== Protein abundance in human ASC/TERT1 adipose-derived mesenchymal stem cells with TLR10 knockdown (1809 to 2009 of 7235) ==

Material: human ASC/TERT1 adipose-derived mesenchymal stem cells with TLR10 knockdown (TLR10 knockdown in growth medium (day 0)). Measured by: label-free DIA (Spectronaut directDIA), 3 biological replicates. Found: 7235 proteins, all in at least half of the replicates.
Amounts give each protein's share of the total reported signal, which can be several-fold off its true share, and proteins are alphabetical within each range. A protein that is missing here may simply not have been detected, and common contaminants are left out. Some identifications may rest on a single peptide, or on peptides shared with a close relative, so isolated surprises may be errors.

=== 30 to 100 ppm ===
  ABHD11 (sn-1-specific diacylglycerol lipase ABHD11)
  ACAD9 (Complex I assembly factor ACAD9, mitochondrial)
  ADA (Adenosine deaminase)
  ADD3 (Gamma-adducin)
  ADRM1 (Proteasomal ubiquitin receptor ADRM1)
  AGPS (Alkyldihydroxyacetonephosphate synthase, peroxisomal)
  AIDA (Axin interactor, dorsalization-associated protein)
  AKR1C2 (Aldo-keto reductase family 1 member C2)
  ALAD (Delta-aminolevulinic acid dehydratase)
  ANKFY1 (Rabankyrin-5)
  ANTXR2 (Anthrax toxin receptor 2)
  APIP (Methylthioribulose-1-phosphate dehydratase)
  ARHGEF17 (Rho guanine nucleotide exchange factor 17)
  ARSA (Arylsulfatase A)
  ASMTL (Probable bifunctional dTTP/UTP pyrophosphatase/methyltransferase protein)
  ATAD1 (Outer mitochondrial transmembrane helix translocase)
  ATP13A1 (Endoplasmic reticulum transmembrane helix translocase)
  ATP5MJ (ATP synthase F(0) complex subunit j, mitochondrial)
  ATP6V0A1 (V-type proton ATPase 116 kDa subunit a 1)
  BANF1 (Barrier-to-autointegration factor)
  BARGIN/SH3BP1 (Bargin)
  BCS1L (Mitochondrial chaperone BCS1)
  BOLA2 (BolA-like protein 2)
  BOP1 (Ribosome biogenesis protein BOP1)
  CCAR1 (Cell division cycle and apoptosis regulator protein 1)
  CDC42BPB (Serine/threonine-protein kinase MRCK beta)
  CEP152 (Centrosomal protein of 152 kDa)
  CHMP5 (Charged multivesicular body protein 5)
  CHORDC1 (Cysteine and histidine-rich domain-containing protein 1)
  CIAPIN1 (Anamorsin)
  CLNS1A (Methylosome subunit pICln)
  CMC2 (COX assembly mitochondrial protein 2 homolog)
  COA3 (Cytochrome c oxidase assembly factor 3 homolog, mitochondrial)
  COL8A1 (Collagen alpha-1(VIII) chain)
  COMMD9 (COMM domain-containing protein 9)
  COPS7A (COP9 signalosome complex subunit 7a)
  CORO7 (Coronin-7)
  COX20 (Cytochrome c oxidase assembly protein COX20, mitochondrial)
  COX5A (Cytochrome c oxidase subunit 5A, mitochondrial)
  CPOX (Oxygen-dependent coproporphyrinogen-III oxidase, mitochondrial)
  CPT2 (Carnitine O-palmitoyltransferase 2, mitochondrial)
  CST3 (Cystatin-C)
  CSTF2 (Cleavage stimulation factor subunit 2)
  CTNNB1 (Catenin beta-1)
  CYB5A (Cytochrome b5)
  DAD1 (Dolichyl-diphosphooligosaccharide--protein glycosyltransferase subunit DAD1)
  DAP3 (Small ribosomal subunit protein mS29)
  DDX19A (ATP-dependent RNA helicase DDX19A)
  DYNLT3 (Dynein light chain Tctex-type 3)
  ECE1 (Endothelin-converting enzyme 1)
  ECHDC1 (Ethylmalonyl-CoA decarboxylase)
  EIF2B3 (Translation initiation factor eIF2B subunit gamma)
  ELMO2 (Engulfment and cell motility protein 2)
  ENPP1 (Ectonucleotide pyrophosphatase/phosphodiesterase family member 1)
  ERI3 (ERI1 exoribonuclease 3)
  EXOC3 (Exocyst complex component 3)
  EXOSC2 (Exosome complex component RRP4)
  FAF1 (FAS-associated factor 1)
  FKBP8 (Peptidyl-prolyl cis-trans isomerase FKBP8)
  FNDC3A (Fibronectin type-III domain-containing protein 3A)
  FNTA (Protein farnesyltransferase/geranylgeranyltransferase type-1 subunit alpha)
  GAPDHS (Glyceraldehyde-3-phosphate dehydrogenase, testis-specific)
  GCDH (Glutaryl-CoA dehydrogenase, mitochondrial)
  GLT8D1 (Glycosyltransferase 8 domain-containing protein 1)
  GMPR2 (GMP reductase 2)
  GNB4 (Guanine nucleotide-binding protein subunit beta-4)
  GOLPH3 (Golgi phosphoprotein 3)
  GOPC (Golgi-associated PDZ and coiled-coil motif-containing protein)
  GOT1 (Aspartate aminotransferase, cytoplasmic)
  GSK3B (Glycogen synthase kinase-3 beta)
  GTF2F2 (General transcription factor IIF subunit 2)
  HIBADH (3-hydroxyisobutyrate dehydrogenase, mitochondrial)
  HLA-C (HLA class I histocompatibility antigen, C alpha chain)
  HSBP1 (Heat shock factor-binding protein 1)
  HSPA4L (Heat shock 70 kDa protein 4L)
  IFT27 (Intraflagellar transport protein 27 homolog)
  IGBP1 (Immunoglobulin-binding protein 1)
  JAM3 (Junctional adhesion molecule C)
  LAMB1 (Laminin subunit beta-1)
  LIMK1 (LIM domain kinase 1)
  LRRN4CL (LRRN4 C-terminal-like protein)
  LUZP1 (Leucine zipper protein 1)
  LZTFL1 (Leucine zipper transcription factor-like protein 1)
  MAGED2 (Melanoma-associated antigen D2)
  MCEE (Methylmalonyl-CoA epimerase, mitochondrial)
  MFF (Mitochondrial fission factor)
  MGAT1 (Alpha-1,3-mannosyl-glycoprotein 2-beta-N-acetylglucosaminyltransferase)
  MIX23 (Protein MIX23)
  MPST (3-mercaptopyruvate sulfurtransferase)
  MRPL17 (Large ribosomal subunit protein bL17m)
  MRPL18 (Large ribosomal subunit protein uL18m)
  MRPL3 (Large ribosomal subunit protein uL3m)
  MRPL43 (Large ribosomal subunit protein mL43)
  MT1F (Metallothionein-1F)
  NAGA (Alpha-N-acetylgalactosaminidase)
  NAXE (NAD(P)H-hydrate epimerase)
  NDRG3 (Protein NDRG3)
  NDUFS2 (NADH dehydrogenase [ubiquinone] iron-sulfur protein 2, mitochondrial)
  NFKB2 (Nuclear factor NF-kappa-B p100 subunit)
  NFU1 (NFU1 iron-sulfur cluster scaffold homolog, mitochondrial)
  NMI (N-myc-interactor)
  NMT1 (Glycylpeptide N-tetradecanoyltransferase 1)
  NOLC1 (Nucleolar and coiled-body phosphoprotein 1)
  NRBP1 (Nuclear receptor-binding protein)
  NUP133 (Nuclear pore complex protein Nup133)
  NUP37 (Nucleoporin Nup37)
  NUP85 (Nuclear pore complex protein Nup85)
  OSBPL1A (Oxysterol-binding protein-related protein 1)
  OSTF1 (Osteoclast-stimulating factor 1)
  P3H4 (Endoplasmic reticulum protein SC65)
  PAPSS1 (Bifunctional 3'-phosphoadenosine 5'-phosphosulfate synthase 1)
  PC (Pyruvate carboxylase, mitochondrial)
  PCCA (Propionyl-CoA carboxylase alpha chain, mitochondrial)
  PDCD11 (Protein RRP5 homolog)
  PDP1 ([Pyruvate dehydrogenase [acetyl-transferring]]-phosphatase 1, mitochondrial)
  PEG10 (Retrotransposon-derived protein PEG10)
  PES1 (Pescadillo homolog)
  PFDN6 (Prefoldin subunit 6)
  PHLDB1 (Pleckstrin homology-like domain family B member 1)
  PIN4 (Peptidyl-prolyl cis-trans isomerase NIMA-interacting 4)
  PLAA (Phospholipase A-2-activating protein)
  PLCH1 (1-phosphatidylinositol 4,5-bisphosphate phosphodiesterase eta-1)
  PPIC (Peptidyl-prolyl cis-trans isomerase C)
  PPIG (Peptidyl-prolyl cis-trans isomerase G)
  PPIL3 (Peptidyl-prolyl cis-trans isomerase-like 3)
  PPP1CC (Serine/threonine-protein phosphatase PP1-gamma catalytic subunit)
  PRPSAP2 (Phosphoribosyl pyrophosphate synthase-associated protein 2)
  PSIP1 (PC4 and SFRS1-interacting protein)
  PSMB1 (Proteasome subunit beta type-1)
  PSMD10 (26S proteasome non-ATPase regulatory subunit 10)
  PTPN12 (Tyrosine-protein phosphatase non-receptor type 12)
  PTPN23 (Tyrosine-protein phosphatase non-receptor type 23)
  RAB2A (Ras-related protein Rab-2A)
  RAB32 (Ras-related protein Rab-32)
  RAB5A (Ras-related protein Rab-5A)
  RAC1 (Ras-related C3 botulinum toxin substrate 1)
  RALA (Ras-related protein Ral-A)
  RDH11 (Retinol dehydrogenase 11)
  REEP5 (Receptor expression-enhancing protein 5)
  RFC4 (Replication factor C subunit 4)
  RNF213 (E3 ubiquitin-protein ligase RNF213)
  RPA1 (Replication protein A 70 kDa DNA-binding subunit)
  RPL36AL (Ribosomal protein eL42-like)
  RPS15 (Small ribosomal subunit protein uS19)
  RPS23 (Small ribosomal subunit protein uS12)
  RPS29 (Small ribosomal subunit protein uS14)
  RRP1B (Ribosomal RNA processing protein 1 homolog B)
  SAMHD1 (Deoxynucleoside triphosphate triphosphohydrolase SAMHD1)
  SAP18 (Histone deacetylase complex subunit SAP18)
  SCAI (Protein SCAI)
  SCAMP2 (Secretory carrier-associated membrane protein 2)
  SCAMP4 (Secretory carrier-associated membrane protein 4)
  SCRIB (Protein scribble homolog)
  SEC14L2 (SEC14-like protein 2)
  SEC61A1 (Protein transport protein Sec61 subunit alpha isoform 1)
  SELENOM (Selenoprotein M)
  SEPHS1 (Selenide, water dikinase 1)
  SEPTIN8 (Septin-8)
  SF3B4 (Splicing factor 3B subunit 4)
  SLC3A2 (Amino acid transporter heavy chain SLC3A2)
  SMAGP (Small cell adhesion glycoprotein)
  SMARCA1 (SWI/SNF-related matrix-associated actin-dependent regulator of chromatin subfamily A member 1)
  SMARCC1 (SWI/SNF complex subunit SMARCC1)
  SMC3 (Structural maintenance of chromosomes protein 3)
  SMN1 (Survival motor neuron protein)
  SMU1 (WD40 repeat-containing protein SMU1)
  SNRNP27 (U4/U6.U5 small nuclear ribonucleoprotein 27 kDa protein)
  SNX27 (Sorting nexin-27)
  SNX4 (Sorting nexin-4)
  SP7 (Transcription factor Sp7)
  SPPL2A (Signal peptide peptidase-like 2A)
  STXBP3 (Syntaxin-binding protein 3)
  SYAP1 (Synapse-associated protein 1)
  TBCD (Tubulin-specific chaperone D)
  TCERG1 (Transcription elongation regulator 1)
  TGOLN2 (Trans-Golgi network integral membrane protein 2)
  THUMPD1 (THUMP domain-containing protein 1)
  THUMPD3 (tRNA (guanine(6)-N(2))-methyltransferase THUMP3)
  TIMM10 (Mitochondrial import inner membrane translocase subunit Tim10)
  TIMM50 (Mitochondrial import inner membrane translocase subunit TIM50)
  TIMM8A (Mitochondrial import inner membrane translocase subunit Tim8 A)
  TMEM205 (Transmembrane protein 205)
  TPMT (Thiopurine S-methyltransferase)
  TRAPPC2L (Trafficking protein particle complex subunit 2-like protein)
  TRIM25 (E3 ubiquitin/ISG15 ligase TRIM25)
  TUBG1 (Tubulin gamma-1 chain)
  TXNL1 (Thioredoxin-like protein 1)
  UBQLN2 (Ubiquilin-2)
  UMPS (Uridine 5'-monophosphate synthase)
  UNC45A (Protein unc-45 homolog A)
  UQCRB (Cytochrome b-c1 complex subunit 7)
  USP15 (Ubiquitin carboxyl-terminal hydrolase 15)
  USP39 (Ubiquitin carboxyl-terminal hydrolase 39)
  VASN (Vasorin)
  VPS36 (Vacuolar protein-sorting-associated protein 36)
  WASHC2A (WASH complex subunit 2A)
  WDR18 (WD repeat-containing protein 18)
  WDR26 (WD repeat-containing protein 26)
  YTHDF3 (YTH domain-containing family protein 3)
  ZC3HAV1 (Zinc finger CCCH-type antiviral protein 1)
  ZNF207 (BUB3-interacting and GLEBS motif-containing protein ZNF207)